== Cdk18 Cyclin-dependent kinase 18 in Mus musculus [Q04899] ==

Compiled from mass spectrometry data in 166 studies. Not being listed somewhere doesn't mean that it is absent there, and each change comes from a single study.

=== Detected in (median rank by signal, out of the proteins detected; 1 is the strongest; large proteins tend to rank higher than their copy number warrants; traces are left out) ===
gonadal white adipocytes [rank 1300 of 7600 (1 study)]
bone marrow-derived macrophages (Mus musculus with Mycobacterium avium) [rank 840 of 2100 (1 study)]
Hoxb8-derived macrophages [rank 1500 of 5100 (2 studies, 1300 to 1800)]
podocytes [rank 1800 of 7400 (1 study)]
bone marrow-derived macrophages [rank 1700 of 6100 (9 studies, middle half 1600 to 2000)]
immortalized macrophages [rank 1600 of 4900 (1 study)]
BMA3.1A7 cells [rank 1700 of 5500 (1 study)]
immortalized bone marrow-derived macrophages [rank 1500 of 4400 (5 studies, 1200 to 2300)]
hypothalamus [rank 1800 of 6200 (6 studies, 890 to 2400)]
BV-2 cells [rank 1900 of 6200 (3 studies, 1400 to 2400)]
cortex [rank 2100 of 6700 (1 study)]
J774A.1 cells [rank 2000 of 5900 (1 study)]
iKras PDAC cells [rank 1900 of 5100 (1 study)]
B16-F10 cells [rank 2300 of 7400 (1 study)]
frontal cortex [rank 2000 of 5400 (2 studies, 1400 to 2700)]
ventral tegmental area [rank 1700 of 3200 (1 study)]
midbrain [rank 2200 of 5100 (1 study)]
AML12 cells [rank 2000 of 4100 (3 studies, 2000 to 3100)]
lung adenocarcinoma cells [rank 2400 of 5500 (1 study)]
IMG microglial cells [rank 2900 of 7700 (2 studies, 2800 to 3000)]
brain [rank 2600 of 6000 (24 studies, middle half 2200 to 3400)]
thalamus [rank 3200 of 8800 (1 study)]
striatum [rank 2600 of 5700 (7 studies, 2000 to 3300)]
cortical neurons [rank 3400 of 8600 (1 study)]
RAW264.7 cells [rank 2200 of 3700 (2 studies, 560 to 3900)]
C2C12 cells [rank 2900 of 6100 (2 studies, 2700 to 3000)]
prefrontal cortex [rank 2800 of 5600 (4 studies, 1900 to 3700)]
nucleus pulposus [rank 2500 of 4300 (1 study)]
lung fibroblasts [rank 3200 of 7100 (1 study)]
primary myoblasts [rank 2900 of 6000 (1 study)]
kidney [rank 3100 of 6700 (7 studies, 2400 to 3700)]
kidney tubules [rank 3100 of 6600 (1 study)]
LM3 cells [rank 2900 of 5800 (1 study)]
gastric epithelial cells [rank 2600 of 4400 (1 study)]
mIMCD3 cells [rank 2900 of 5400 (1 study)]
corpus callosum [rank 2900 of 5100 (2 studies, 2600 to 3100)]
nucleus accumbens [rank 3000 of 5400 (1 study)]
cultured microglia [rank 3400 of 7000 (1 study)]
Hepa 1-6 cells [rank 3600 of 7800 (1 study)]
NIH-3T3 cells [rank 3000 of 5300 (4 studies, 2100 to 3900)]
small intestine [rank 3500 of 6900 (1 study)]
hippocampus [rank 3300 of 6300 (14 studies, middle half 2600 to 3900)]
colon epithelial cells [rank 2900 of 4700 (1 study)]
small cell lung cancer cells [rank 3300 of 5700 (1 study)]
muscle stem cells [rank 3600 of 6900 (1 study)]
astrocytes [rank 3300 of 5500 (1 study)]
ileum [rank 3500 of 6100 (1 study)]
hepatoma cells [rank 4200 of 8600 (1 study)]
cerebellum [rank 3800 of 6900 (3 studies, 3600 to 4500)]
intestine [rank 3100 of 4500 (1 study)]
pancreas [rank 4000 of 7400 (2 studies, 3300 to 4700)]
cerebral cortex [rank 3700 of 6500 (8 studies, middle half 2400 to 4400)]
liver [rank 3600 of 6000 (11 studies, middle half 3000 to 4600)]
N9 microglia [rank 3800 of 6300 (1 study)]
proximal colon [rank 4000 of 5900 (1 study)]
embryonic stem cells [rank 4700 of 7700 (2 studies, 4500 to 4900)]
stomach [rank 4700 of 7700 (1 study)]
pancreatic cancer cells [rank 4600 of 7100 (1 study)]
forebrain [rank 4800 of 7600 (1 study)]
retina [rank 5000 of 7700 (1 study)]
CD8+ T cells [rank 5200 of 7700 (1 study)]
embryonic fibroblasts [rank 5700 of 8800 (3 studies, 5400 to 5800)]

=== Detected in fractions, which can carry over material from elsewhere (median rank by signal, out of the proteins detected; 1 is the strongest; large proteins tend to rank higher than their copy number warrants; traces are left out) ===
striatum, synaptosomes [rank 2200 of 7800 (1 study)]

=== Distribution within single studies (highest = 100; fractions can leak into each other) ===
BV-2 cells 100, cultured microglia 17, microglia 1
brain 100, kidney 53, liver 53
brain 100, kidney 44, stomach 41, lung 39, down to large intestine 26
dorsal spinal cord 100
striatum 100, tectum 97, septum 90, olfactory bulb 68, down to cerebellum 30

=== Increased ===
cytoplasmic fraction of bone marrow cells from INR leukemic mice co-cultured with bone marrow endothelial cells; Compound 27 Elovl1 inhibitor (5 days) vs vehicle: 3.8-fold (n=3)
membrane fraction of bone marrow cells from INR leukemic mice co-cultured with bone marrow endothelial cells; Compound 27 Elovl1 inhibitor (7 days) vs vehicle: 2.1-fold (n=3)
brain of C57BL/6J mice; 4 weeks vs 1 week of age: 4-fold (n=9)
mouse embryonic fibroblasts and early iPSC colonies during reprogramming with Yamanaka factors; day 3 vs day 0 of reprogramming, CYLD-deficient: quantified only in KO day 3 (n=3)
epididymal visceral white adipose tissue of mice; 8 weeks high-fat diet vs 8 weeks regular chow: quantified only in HFD 8 wk (n=5)
epididymal visceral white adipose tissue of mice; 4 weeks high-fat diet then 4 weeks chow vs 8 weeks regular chow: quantified only in HFD then chow (n=5)
medium conditioned for 24 h by gonadal white adipose tissue adipocytes from high-fat-diet-fed mice; medium from Atg7 knockout adipocytes vs medium from wild type adipocytes, both on high-fat diet: 1.5-fold (n=4)
mini-gut organoids grown from mouse Lgr5+ intestinal stem cells in Matrigel; differentiated enterocyte-like state (Wnt inhibition with IWP-2) vs crypt-like state (Wnt stimulation with CHIR99021): 1.5-fold (n=3)
mini-gut organoids grown in Matrigel from mouse Lgr5+ intestinal stem cells; differentiated (Wnt inhibition, IWP-2) vs crypt-like (Wnt stimulation, CHIR99021): 1.5-fold (n=3)
kidney of C57BL/6J mice; 4 weeks vs 1 week of age: 1.9-fold (n=10)
mouse kidney medullary (KM) cells; ethanol vs untreated, in Bbs4 knockout cells: 2.7-fold (n=3)
cultured primary mouse mast cells; IgE and IL-33 vs untreated: 1.7-fold (n=4)
MutuDC dendritic cell line from mouse; CpG vs mock: 3.6-fold (n=3)
MutuDC dendritic cell line from mouse; bafilomycin A1 vs mock: 3.2-fold (n=3)
RAW264.7-Dox-Cas9 mouse macrophage cells with Cas9 induced by doxycycline; Psmb7 knockout vs ROSA control knockout, untreated: 1.6-fold (n=3)
RAW264.7-Dox-Cas9 mouse macrophage cells with Cas9 induced by doxycycline; Psmb7 knockout vs ROSA control knockout, both stimulated with LPS: 1.5-fold (n=3)

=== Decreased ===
bone marrow-derived macrophages differentiated in vitro with M-CSF from C57BL/6J mice; LPS (10 ng/ml, 24 h) vs untreated: 1.7-fold (n=4)
C2C12 mouse myoblast cells; Zbed6 knockout vs wild type: 2.1-fold
mouse C3H10T1/2 cells; Acly shRNA knockdown vs control: 2-fold (n=3)
EpCAM+ colonic epithelial cells sorted from distal colon of C57BL/6 mice; wild-type C. rodentium-attached cells (6 dpi) vs uninfected: 2.2-fold (n=3)
EpCAM+ colonic epithelial cells sorted from distal colon of C57BL/6 mice; CRM12 C. rodentium-attached cells (6 dpi) vs uninfected: 2-fold (n=3)
cultured mouse cells with mutant ZNG1 vs cultured mouse cells with wild-type ZNG1; ZNG1 mutant vs wild type, both with Beng50: 1.8-fold (n=4)
macrophages differentiated in culture from mouse Hoxb8 progenitors with M-CSF; LPS (100 ng/ml, 24 h) vs untrained: 1.8-fold (n=4)
macrophages differentiated in culture from mouse Hoxb8 progenitors with M-CSF; poly(I:C) (10 µg/ml, 24 h) vs untrained: 1.5-fold (n=4)
cultured primary mouse mast cells; IL-4 vs untreated: 3.5-fold (n=4)
cultured primary mouse mast cells; IgE and IL-4 vs untreated: 3.1-fold (n=4)
cultured primary mouse mast cells; IL-4 and IL-33 vs untreated: 1.8-fold (n=4)
cultured primary mouse mast cells; IgE, IL-4 and IL-33 vs untreated: 2.4-fold (n=4)
NIH 3T3 mouse fibroblasts embedded in 3D collagen type I matrices; anoxia vs normoxia, both in stiff collagen matrix: quantified only in stiff normoxia (n=3)
NIH 3T3 mouse fibroblasts embedded in 3D collagen type I matrices; stiff vs soft collagen matrix, both in anoxia: quantified only in soft anoxia (n=3)
testes of adult mice; Mov10l1 conditional knockout vs littermate control: 5.3-fold (n=5)

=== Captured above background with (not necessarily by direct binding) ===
streptavidin pull-downs of biotinylated proteins from mouse cortical neurons; PSD95 turboID vs cytosolic turboID: 2.3-fold (n=2)
acyl-biotin exchange pull-downs from immortalized mouse bone marrow-derived macrophages; hydroxylamine-treated vs no-hydroxylamine control, untreated cells: 9.1-fold (n=3)
acyl-biotin exchange pull-downs from immortalized mouse bone marrow-derived macrophages; hydroxylamine-treated vs no-hydroxylamine control, LPS-stimulated cells: 7.4-fold (n=3)
streptavidin pull-downs from somatosensory cortex of Tlx3-Cre mice (layer 5 IT neurons); PSD-targeted TurboID vs cytoplasmic TurboID: 2.8-fold (n=3)

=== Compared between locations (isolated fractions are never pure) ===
Mus musculus; isolated brain endothelial cells vs full brain tissue: quantified only in Full brain (n=4)
Mus musculus; cerebellum vs frontal cortex: 2.1-fold lower (n=8)
Mus musculus; dorsal spinal cord vs dorsal root ganglia: quantified only in Spinal cord (n=6)
Mus musculus; kidney vs brain: 1.9-fold lower (n=2)
Mus musculus nuclear extract; kidney vs liver, ZT4: 1.9-fold higher (n=3)
Mus musculus nuclear extract; kidney vs liver, ZT10: 2-fold higher (n=3)
Mus musculus; liver vs brain: 1.9-fold lower (n=2)

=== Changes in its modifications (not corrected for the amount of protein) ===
S109 phosphorylation (Q04899): mouse 3T3-L1 adipocytes differentiated in culture; dexamethasone vs untreated, both insulin-stimulated: 2.8-fold higher (n=4)
S109 phosphorylation (Q04899): mouse 3T3-L1 adipocytes differentiated in culture; dexamethasone vs untreated, both unstimulated: 1.9-fold higher (n=4)
S109 phosphorylation (Q04899): quiescent primary lung fibroblasts from mice, grown to confluence in culture; 450 mOsm/l medium vs 350 mOsm/l control, both at 37 °C: 1.3-fold lower (n=2)
S109 phosphorylation (Q04899): mouse NIH3T3 cell clones stably expressing human Erk1; day 3 vs day 1 after plating, Erk1 R84H: 3.4-fold lower (n=3)
S109 phosphorylation (Q04899): mouse NIH3T3 cell clones stably expressing human Erk1; BVD-523 vs no inhibitor, wild-type Erk1, day 3: 2.5-fold lower (n=3)
S109 phosphorylation (Q04899): mouse NIH3T3 cell clones stably expressing human Erk1; BVD-523 vs no inhibitor, Erk1 R84S, day 3: 2.6-fold lower (n=3)
S111 phosphorylation (Q04899): ULK1/ULK2 double knockout mouse embryonic fibroblasts; HBSS starvation (1 h) vs fed DMEM, in ULK1-re-expressing cells: 1.9-fold higher (n=5)
S14 phosphorylation (Q04899): mouse 3T3-L1 adipocytes differentiated in culture; dexamethasone vs untreated, both insulin-stimulated: 1.5-fold higher (n=4)
S14 phosphorylation (Q04899): mouse 3T3-L1 adipocytes differentiated in culture; dexamethasone vs untreated, both unstimulated: 1.8-fold higher (n=4)
S66 phosphorylation (Q04899): 3T3-L1 adipocytes differentiated in culture from fibroblasts; insulin stimulation vs no insulin, both untreated: 1.8-fold lower (n=4)
S66 phosphorylation (Q04899): mouse 3T3-L1 adipocytes differentiated in culture; dexamethasone vs untreated, both insulin-stimulated: 3.4-fold higher (n=4)
S66 phosphorylation (Q04899): mouse 3T3-L1 adipocytes differentiated in culture; dexamethasone vs untreated, both unstimulated: 3.4-fold higher (n=4)
S66 phosphorylation (Q04899): quiescent primary lung fibroblasts from mice, grown to confluence in culture; 32 °C vs 37 °C, both in 350 mOsm/l medium: 1.3-fold higher (n=2)
S66 phosphorylation (Q04899): mouse NIH3T3 cell clones stably expressing human Erk1; day 3 vs day 1 after plating, Erk1 R84H: 4.4-fold lower (n=3)
S66 phosphorylation (Q04899): mouse NIH3T3 cell clones stably expressing human Erk1; BVD-523 vs no inhibitor, wild-type Erk1, day 3: 3.9-fold lower (n=3)
S66 phosphorylation (Q04899): mouse NIH3T3 cell clones stably expressing human Erk1; BVD-523 vs no inhibitor, Erk1 R84S, day 3: 3-fold lower (n=3)
S66 phosphorylation (Q04899): mouse NMuMG mammary epithelial cells stably expressing the indicated construct; Fgfr2 lacking exon 18 fused to Bicc1 vs full-length Fgfr2 fused to Bicc1: 1.6-fold lower (n=3)
S75 phosphorylation (Q04899): quiescent primary lung fibroblasts from mice, grown to confluence in culture; 32 °C vs 37 °C, both in 350 mOsm/l medium: 1.3-fold higher (n=2)
S75 phosphorylation (Q04899): mouse NMuMG mammary epithelial cells stably expressing the indicated construct; Fgfr2 lacking exon 18 fused to Bicc1 vs full-length Fgfr2 fused to Bicc1: 2.3-fold lower (n=3)